## CSTF2 (Cleavage stimulation factor subunit 2) in Sus scrofa

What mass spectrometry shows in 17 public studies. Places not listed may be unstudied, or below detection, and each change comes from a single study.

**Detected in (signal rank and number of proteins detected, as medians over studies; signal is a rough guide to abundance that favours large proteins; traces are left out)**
* pancreatic ductal organoids	no. 1100 of 8300 (1 study)
* airway leukocytes	no. 1100 of 2400 (1 study)
* longissimus dorsi muscle	no. 1700 of 5100 (1 study)
* IPEC-J2 cells	no. 1100 of 2000 (1 study)
* pancreas	no. 2000 of 6500 (2 studies, 1900 to 2200)
* endometrium	no. 1900 of 5100 (1 study)
* IPEC-J2 cells (Sus scrofa with Salmonella enterica)	no. 1200 of 2100 (1 study)
* lung	no. 1800 of 4200 (2 studies, 1300 to 2300)
* anterior pituitary cells	no. 2500 of 6400 (1 study)
* ileum	no. 1900 of 3300 (1 study)
* proximal colon	no. 2100 of 3500 (1 study)
* cerebral cortex	no. 2400 of 4600 (1 study)
* peripheral blood mononuclear cells	no. 1900 of 2800 (1 study)
* granulosa cells	no. 2200 of 3700 (2 studies, 1700 to 2800)
* lung upper lobe	no. 2000 of 2900 (1 study)
* lung lower lobe	no. 2100 of 3200 (1 study)
* caudate nucleus	no. 2700 of 5100 (1 study)
* liver	no. 2900 of 5600 (1 study)
* cecum	no. 2400 of 3500 (1 study)
* left atrium	no. 3100 of 5200 (1 study)
* left ventricle	no. 3200 of 5000 (1 study)
* right ventricle	no. 3300 of 5000 (1 study)
* right atrium	no. 3400 of 5200 (1 study)

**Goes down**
* longissimus dorsi muscle of large-body Lijiang pigs | 6 months vs 0 months old, large-body Lijiang pigs | 2-fold (n=3)
* longissimus dorsi muscle of small-body Lijiang pigs | 6 months vs 0 months old, small-body Lijiang pigs | 1.6-fold (n=3)